## Danio rerio zc2hc1a Zinc finger C2HC domain-containing protein 1A

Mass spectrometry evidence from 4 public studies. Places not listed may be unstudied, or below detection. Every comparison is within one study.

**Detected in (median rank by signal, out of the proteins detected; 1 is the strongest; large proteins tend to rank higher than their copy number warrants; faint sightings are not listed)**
* brain | rank 500 of 800 (1 study)
* retina | rank 800 of 1300 (1 study)
* sperm | rank 2800 of 4700 (1 study)
* embryo | rank 4900 of 7700 (1 study)